**yoeA – Protein YoeA in Escherichia coli**

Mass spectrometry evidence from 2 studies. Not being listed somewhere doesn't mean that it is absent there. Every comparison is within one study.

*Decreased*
• Escherichia coli ATCC 25922 grown to early stationary phase in Mueller-Hinton broth | nitroxoline-resistant mutant M1 vs wild type | 5.8x (n=4)
• Escherichia coli ATCC 25922 grown to early stationary phase in Mueller-Hinton broth | nitroxoline-resistant mutant M7 vs wild type | 5.6x (n=4)
• Escherichia coli ATCC 25922 grown to early stationary phase in Mueller-Hinton broth | nitroxoline-resistant mutant M10 vs wild type | quantified only in wild type (n=4)
• Escherichia coli ATCC 25922 cells grown in LB to early stationary phase | corramycin (0.125x MIC) vs DMSO | 59x (n=4)